# Danio rerio hgd (Homogentisate 1,2-dioxygenase)

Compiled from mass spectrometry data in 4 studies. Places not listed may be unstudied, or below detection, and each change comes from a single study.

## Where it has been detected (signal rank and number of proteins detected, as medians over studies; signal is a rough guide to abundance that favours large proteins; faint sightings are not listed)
liver; no. 150 of 3000 (2 studies, 120 to 180)
larva; no. 2100 of 6000 (1 study)
larval trunk; no. 2600 of 5700 (1 study)

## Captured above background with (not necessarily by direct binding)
BONCAT (DBCO-agarose click) pull-downs from whole zebrafish larvae; AHA-labeled (4 mM, 48 h) vs unlabeled control: 5-fold (n=3)
BONCAT (DBCO-agarose click) pull-downs from whole zebrafish larvae; AHA-labeled (12 h, day) vs unlabeled control: quantified only in AHA day (n=3)
BONCAT (DBCO-agarose click) pull-downs from whole zebrafish larvae; AHA-labeled (12 h, night) vs unlabeled control: quantified only in AHA night (n=3)